**CD163L CD163 molecule like 1, Gallus gallus**

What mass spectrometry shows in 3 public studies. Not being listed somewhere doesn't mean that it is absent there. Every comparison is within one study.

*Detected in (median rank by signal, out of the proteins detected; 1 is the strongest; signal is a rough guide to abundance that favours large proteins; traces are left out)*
egg vitelline membrane	rank 37 of 120 (1 study)
blood plasma	rank 160 of 660 (1 study)
liver	rank 1300 of 5300 (1 study)

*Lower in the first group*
28 days storage at 20°C vs 28 days at 4°C — vitelline membrane of eggs from laying hens — 2.8-fold (n=6)